LOX6 Lipoxygenase, Zea mays [A1XCI1]

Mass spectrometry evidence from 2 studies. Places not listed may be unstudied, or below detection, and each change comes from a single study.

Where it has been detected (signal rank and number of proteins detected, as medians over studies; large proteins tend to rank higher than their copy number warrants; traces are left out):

leaf	rank 160 of 1400 (2 studies, 40 to 280)
root	rank 640 of 1000 (1 study)

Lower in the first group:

PEG osmotic stress vs control in tolerant line [leaves of popcorn maize seedlings of the osmotic-tolerant inbred line 1824-2]: 8.3-fold (n=3)
PEG osmotic stress vs control in sensitive line [leaves of popcorn maize seedlings of the osmotic-sensitive inbred line 1877-3]: 11-fold (n=3)